**Neurofilament light polypeptide (Nefl), Mus musculus**

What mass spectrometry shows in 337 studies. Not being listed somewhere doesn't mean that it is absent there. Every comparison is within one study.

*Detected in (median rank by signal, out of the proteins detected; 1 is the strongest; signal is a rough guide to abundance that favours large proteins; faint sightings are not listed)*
dorsal root ganglion  rank 4 of 7900 (3 studies, 4 to 6)
peripheral nerve  rank 3 of 2900 (1 study)
sciatic nerve  rank 6 of 5500 (6 studies, 3 to 10)
spinal cord  rank 6 of 3300 (6 studies, 4 to 45)
circle of Willis  rank 16 of 4000 (1 study)
ventral tegmental area  rank 20 of 3200 (1 study)
brainstem  rank 30 of 5000 (2 studies, 14 to 47)
thalamus  rank 39 of 5200 (2 studies, 31 to 47)
ventral mesencephalon  rank 25 of 1500 (1 study)
forebrain  rank 47 of 4700 (2 studies, 46 to 48)
striatum  rank 55 of 4700 (11 studies, middle half 44 to 85)
midbrain  rank 67 of 5100 (1 study)
brain  rank 64 of 4400 (44 studies, middle half 42 to 150)
cerebellum  rank 57 of 3400 (13 studies, middle half 38 to 100)
frontal cortex  rank 64 of 4200 (3 studies, 63 to 300)
caudate putamen  rank 44 of 1500 (1 study)
cochlea  rank 42 of 1300 (1 study)
medial forebrain bundle  rank 48 of 1500 (1 study)
motor cortex  rank 61 of 2100 (1 study)
cerebral cortex  rank 110 of 4400 (16 studies, middle half 66 to 220)
corpus callosum  rank 130 of 5100 (2 studies, 59 to 200)
prefrontal cortex  rank 140 of 5600 (4 studies, 91 to 250)
hippocampus  rank 120 of 4000 (50 studies, middle half 75 to 220)
cortex  rank 95 of 2500 (5 studies, 77 to 2300)
hypothalamus  rank 120 of 3900 (7 studies, 70 to 360)
olfactory bulb  rank 120 of 3600 (3 studies, 60 to 270)
flexor digitorum brevis muscle  rank 89 of 1700 (1 study)
Purkinje cells  rank 120 of 2600 (1 study)
tail tendon  rank 120 of 2300 (1 study)
nucleus accumbens  rank 120 of 1700 (4 studies, 88 to 710)
embryo head  rank 270 of 7400 (1 study)
cerebral microvessels  rank 190 of 2300 (1 study)
muscle  rank 280 of 3500 (1 study)
neuroblastoma tumor  rank 440 of 8200 (2 studies, 230 to 640)
hippocampal CA pyramidal cell layer  rank 320 of 3800 (1 study)
primary neurons  rank 550 of 9200 (1 study)
mixed forebrain culture  rank 360 of 3300 (1 study)
dentate gyrus  rank 400 of 3800 (2 studies, 350 to 460)
NSC-34 cells  rank 600 of 6300 (1 study)
astrocytes  rank 610 of 6200 (1 study)
MIN6 cells  rank 600 of 5600 (2 studies, 240 to 960)
tendon  rank 450 of 3000 (2 studies, 120 to 770)
paw skin  rank 700 of 6900 (2 studies, 580 to 820)
hippocampal slice culture  rank 350 of 1800 (1 study)
extensor digitorum longus muscle  rank 490 of 3400 (2 studies, 380 to 600)
cultured hippocampal neurons  rank 560 of 4400 (1 study)
somatosensory cortex  rank 140 of 250 (1 study)
hippocampal neurons  rank 870 of 8000 (1 study)
subcutaneous adipose tissue  rank 820 of 6200 (2 studies, 310 to 1300)
neural retina  rank 850 of 6200 (2 studies, 700 to 1000)
medial prefrontal cortex  rank 560 of 2400 (1 study)
soleus muscle  rank 800 of 4200 (7 studies, 330 to 1700)
diaphragm  rank 970 of 6100 (1 study)
gastrocnemius muscle  rank 650 of 2700 (5 studies, 230 to 1400)
retina  rank 810 of 3800 (14 studies, middle half 720 to 1100)
hippocampal graft (Homo sapiens with Mus musculus)  rank 1200 of 7600 (1 study)
skeletal muscle  rank 860 of 3200 (14 studies, middle half 560 to 1200)
cerebrospinal fluid  rank 650 of 1800 (1 study)
mammary xenograft tumor (Homo sapiens with Mus musculus)  rank 1400 of 8100 (1 study)
forepaw  rank 940 of 3500 (1 study)
skin  rank 830 of 2700 (3 studies, 740 to 4200)
dentate gyrus granule cell layer  rank 1000 of 3700 (1 study)
cortico-hippocampal neurons  rank 1100 of 3800 (1 study)
subcutaneous white adipose tissue  rank 1400 of 5900 (2 studies, 260 to 2500)
brown adipose tissue  rank 1200 of 4700 (5 studies, 290 to 2300)
skeletal muscle endothelial cells  rank 540 of 810 (1 study)
tenocytes  rank 1600 of 6200 (1 study)
triceps brachii muscle  rank 910 of 2000 (1 study)
adipose tissue  rank 1800 of 6500 (1 study)
tibialis anterior muscle  rank 1000 of 2000 (3 studies, 970 to 1700)
dorsal root ganglion macrophages  rank 1000 of 1900 (1 study)
forebrain excitatory neurons  rank 1600 of 4700 (1 study)
muscle-tendon junction  rank 1600 of 3400 (1 study)
quadriceps muscle  rank 1500 of 3100 (3 studies, 450 to 2200)
cortical neurons (Mus musculus with West Nile virus)  rank 2000 of 4800 (1 study)
C2C12 cells  rank 2300 of 6100 (2 studies, 2000 to 2500)
right atrium  rank 2200 of 5500 (2 studies, 1300 to 3000)
cortical neurons  rank 2100 of 4900 (7 studies, 680 to 4000)
brain endothelial cells  rank 2300 of 5800 (2 studies, 2000 to 2600)
back skin  rank 1900 of 3600 (1 study)
colon (Mus musculus with Citrobacter rodentium)  rank 2200 of 4700 (1 study)
NIH-3T3 cells  rank 2500 of 5700 (1 study)
embryonic cerebral cortex  rank 2700 of 6200 (2 studies, 1700 to 3700)
large intestine  rank 2900 of 7300 (1 study)
bEnd.3 cells  rank 2600 of 5600 (1 study)
spinal cord macrophages  rank 3200 of 8400 (1 study)
epididymal white adipose tissue  rank 2500 of 4800 (1 study)
microglia  rank 3000 of 6300 (7 studies, 1200 to 4900)
embryonic stem cells  rank 3300 of 6800 (5 studies, 2500 to 4200)
heart left ventricle  rank 3100 of 5100 (1 study)
cardiomyocytes  rank 3500 of 5500 (1 study)
gastruloids  rank 3800 of 5500 (1 study)
pluripotent stem cells  rank 4300 of 7000 (1 study)
visceral adipose tissue  rank 4200 of 6400 (2 studies, 2600 to 5900)
colon  rank 4800 of 7500 (3 studies, 1700 to 5200)
lung  rank 5200 of 7900 (3 studies, 2100 to 5300)
kidney glomerulus  rank 5900 of 8800 (1 study)

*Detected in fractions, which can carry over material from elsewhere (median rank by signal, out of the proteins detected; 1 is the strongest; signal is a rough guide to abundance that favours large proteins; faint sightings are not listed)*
spinal cord, insoluble fraction  rank 4 of 3800 (1 study)
brain, RNA-bound proteins (XRNAX)  rank 3 of 670 (1 study)
brain, ribosomes  rank 5 of 340 (1 study)
hippocampus, synaptic membranes  rank 15 of 2900 (1 study)
cerebellum, synaptic membranes  rank 16 of 3000 (1 study)
sciatic nerve, myelin  rank 11 of 1000 (1 study)
brain and spinal cord, myelin  rank 34 of 4400 (1 study)
brain, membranes  rank 85 of 3900 (3 studies, 30 to 210)
cerebral cortex, synaptoneurosomes  rank 120 of 5500 (2 studies, 110 to 130)
hippocampus, plaque penumbra 1  rank 32 of 360 (1 study)
inferior colliculus, synaptosome-enriched P2 fraction  rank 120 of 4700 (1 study)
hippocampus, plaque penumbra 2  rank 36 of 440 (1 study)
tail tendon, soluble fraction  rank 92 of 2600 (1 study)
brain, pericentric heterochromatin  rank 100 of 2800 (1 study)
prostate dorsolateral lobe, extracellular matrix  rank 71 of 1200 (1 study)
brain, myelin  rank 54 of 640 (5 studies, 19 to 180)
cerebral cortex, synaptic membranes  rank 72 of 1100 (1 study)
brain, synaptoneurosomes  rank 140 of 4300 (1 study)
cerebral cortex, synaptosomes  rank 190 of 6400 (2 studies, 170 to 210)
prefrontal cortex, synaptic membranes  rank 140 of 3100 (1 study)
striatum, crude synaptosomes  rank 75 of 830 (1 study)
forebrain, integral membranes  rank 130 of 1900 (1 study)
striatum, synaptosomes  rank 190 of 4300 (2 studies, 100 to 280)
tail tendon, high salt/SDS extract  rank 110 of 1100 (1 study)
hippocampus, senile plaques  rank 52 of 250 (1 study)
brain, synaptosomes  rank 150 of 1800 (1 study)
brain, nucleus  rank 210 of 3100 (1 study)
brain, amyloid plaques  rank 97 of 610 (1 study)
synaptosomes  rank 190 of 2300 (2 studies, 170 to 210)
cerebral cortex, cytosol  rank 370 of 8200 (1 study)
hippocampus, synaptosomes  rank 270 of 3900 (6 studies, 200 to 560)
brain, peptide fraction (molecular weight cut-off filtrate)  rank 130 of 630 (1 study)
C2C12 cells, nucleus  rank 390 of 5800 (1 study)
hippocampus, P2 membrane fraction  rank 280 of 2900 (1 study)
hippocampus, cytosol  rank 460 of 7800 (1 study)
cerebral cortex, synaptic fraction  rank 210 of 1700 (1 study)
cortical neuron neurites, neurites  rank 380 of 4500 (1 study)
striatum, synaptic membranes  rank 300 of 2700 (2 studies, 150 to 440)
striatum synaptosomes, synaptosomes  rank 300 of 2500 (1 study)
hippocampus, FACS-sorted mossy fiber synaptosomes  rank 320 of 2400 (1 study)
frontal cortex, synaptosomes  rank 340 of 2800 (1 study)
hippocampus, soluble fraction  rank 260 of 1500 (1 study)
forebrain excitatory neurons, nucleus  rank 340 of 2100 (1 study)
skeletal muscle, myofibrillar fraction  rank 280 of 1100 (1 study)
skeletal muscle, insoluble fraction  rank 430 of 1800 (1 study)
gastrocnemius muscle, soluble fraction  rank 740 of 4300 (1 study)
brain, synaptic vesicles  rank 660 of 3100 (1 study)
cortical neuron soma, soma  rank 960 of 5800 (1 study)
retina, membranes  rank 860 of 4200 (1 study)
brain, mitochondria  rank 880 of 3100 (1 study)

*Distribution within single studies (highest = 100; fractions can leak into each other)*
cerebellum 100, telencephalon 55, skeletal muscle 30, lung 24, down to kidney 21
brain 100, kidney 6, liver 5
cerebellum 100, hippocampus 68, cerebral cortex 47
brain 100, liver 6, kidney 6
brain 100, subcutaneous white adipose tissue 28, skeletal muscle 6, large intestine 1, down to gonadal adipose tissue 1
sciatic nerve 100, dorsal spinal cord 60, dorsal root ganglion 49, paw skin 3
tectum 100, striatum 98, cerebellum 81, septum 76, down to olfactory bulb 36

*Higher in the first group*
cortex and hippocampus of mouse brain | Lamp2a knockout vs wild type | 1.6× (n=3)
brain of C57BL/6J mice | 4 weeks vs 1 week of age | 5.1× (n=9)
C2C12 mouse myotubes | T-cadherin siRNA vs control siRNA | 1.5× (n=4)
cerebrospinal fluid of mice | A30P alpha-synuclein transgenic vs wild type, at 18 months of age | quantified only in A30P 18 mo (n=6)
cerebrospinal fluid of mice | 18 months vs 3 months of age, A30P transgenic | quantified only in A30P 18 mo (n=6)
mouse embryonic stem cells (E14TG2a) differentiated towards epiblast-like cells | 6 h of epiblast-like cell induction vs untreated | 2× (n=4)
mouse E14Tg2a embryonic stem cells | 2iL to serum/LIF for 1 day vs 2iL | 2.2× (n=3)
mouse embryonic stem cell-derived gastruloids | 72 h vs 0 h | 1.6× (n=3)
neocortex lysate of CD-1 mice | E15.5 vs E14 | 32× (n=3)
neocortex lysate of CD-1 mice | P0 vs E17 | 1.6× (n=3)
pancreas of mice | cerulein-induced acute pancreatitis vs sham | 2.9× (n=6)
YFP-high sorted Purkinje neurons of mice | Mfn2 knockout vs control, at 8 weeks | 2.1× (n=3)
sciatic nerve of C57BL/6J mice | 14-week-old vs 4-week-old females | 1.6× (n=3)
skeletal muscle of C57BL/6N mice | CAG-TFAM overexpression vs control | 4.4× (n=4)
back skin of mice | old vs young | 2.1× (n=4)
superior mesenteric artery of 14-week-old mice | smooth muscle-specific LRP1 knockout vs wild type | 4.4× (n=4)

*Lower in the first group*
C2C12 mouse myoblast cells | Zbed6 knockout vs wild type | 4.3×
C2C12 mouse myoblast cell lysates | Igf2 GGCT motif deletion vs wild type | 6.3×
cerebral cortex of E18.5 mouse embryos with floxed Cap1 alleles | CAP1 knockout (Nestin-Cre) vs wild type | 4.7× (n=4)
cerebrospinal fluid of 21.5-month-old APPPS1 mice | BACE1 inhibitor vs control diet, in APPPS1 mice | 4.3× (n=8)
cochleae of male BALB/c mice vs cochleae of adult male BALB/c mice | neonatal vs normal-hearing adult | 1.9× (n=3)
mouse E14Tg2a embryonic stem cells | serum/LIF steady state vs 2iL ground state | quantified only in 2iL ground state (n=3)
mouse E14Tg2a embryonic stem cells | epiblast-like stem cells (72 h) vs 2iL ground state | 2.8× (n=3)
mouse E14Tg2a embryonic stem cells | 2iL to serum/LIF for 7 days vs 2iL | quantified only in 2iL ground state (n=3)
mouse embryonic stem cell-derived gastruloids | 96 h vs 0 h | 2× (n=3)
mouse embryonic stem cell-derived gastruloids | 120 h vs 0 h | 1.9× (n=3)
mouse HL-1 cardiomyocyte cells | hypoxia (10% O2) 48 h vs normoxia | 1.6× (n=3)
sciatic nerve of 4-week-old male mice | spared nerve injury vs sham surgery, 14 days after | 1.6× (n=6)
sciatic nerve tissue of adult mice | low-pain neuromas vs uninjured intact nerves | 1.4× (n=6)
sciatic nerve tissue of adult mice | high-pain neuromas vs uninjured intact nerves | 1.4× (n=6)
skin of mice | skin incision vs sham | 1.9× (n=3)
striatum of mice | R6/2 vs non-carrier, both with astrocyte-targeted ZFP | 1.8× (n=3)

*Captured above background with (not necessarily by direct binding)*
beta-TC3 mouse pancreatic beta cells | SMNDC1 pull-down vs control pull-down | quantified only in SMNDC1 IP (n=2)
pull-downs with anti-gephyrin or control binders from cortex and hippocampus lysates of adult C57BL/6J mice vs pull-downs with control IgG from cortex and hippocampus lysates of adult C57BL/6J mice | anti-gephyrin antibody 3B11 pull-down vs control IgG pull-down | 2× (n=3, technical repeats)
pull-downs with anti-gephyrin or control binders from cortex and hippocampus lysates of adult C57BL/6J mice | anti-gephyrin DARPin-hFc 27G2 pull-down vs control DARPin E3_5-hFc pull-down | 3.3× (n=3, technical repeats)
anti-14-3-3θ pull-downs from cortex of 3-month-old mice vs rabbit IgG control pull-downs from cortex of 3-month-old mice | anti-14-3-3θ pull-down vs rabbit IgG pull-down in Cre control mice | 9.9× (n=12)
biotin-phenol proximity-labeled streptavidin pull-downs from AAV-infected primary mouse cortical neurons | APEX2-CDK3 proximity labeling vs control AAV | 3.6× (n=3)
co-immunoprecipitates from cultured mouse hippocampal neurons (DIV 20) | alpha-adducin pull-down vs control IgG | quantified only in adducin bait (n=2)
streptavidin pull-downs from plantar paw skin of adult mice fed biotin water | Advillin-Cre TurboID vs Cre-negative control, both given biotin water | quantified only in TurboID peripheral terminals (n=9)
anti-DDX41 or IgG immunoprecipitates from mouse retina | anti-DDX41 pull-down from wild-type vs IgG control pull-down | 4.3× (n=4)
streptavidin pull-downs from ventral midbrain of adult mice with APEX2 expressed in dopaminergic neurons | APEX2 labeling vs APEX2-negative control | 8.8× (n=4)

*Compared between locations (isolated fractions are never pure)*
Mus musculus | isolated brain endothelial cells vs full brain tissue | 600× lower (n=4)
Mus musculus | dentate gyrus granule cells vs CA pyramidal cells | 3.1× lower (n=2)
Mus musculus | kidney vs brain | 18× lower (n=2)
Mus musculus | kidney vs brain | 17× lower (n=2)
Mus musculus | liver vs brain | 22× lower (n=2)
Mus musculus | liver vs brain | 16× lower (n=2)
Mus musculus nuclear extract | lung vs liver, ZT10 | quantified only in Lung ZT10 (n=3)
Mus musculus | telencephalon vs cerebellum | 1.9× lower (n=4)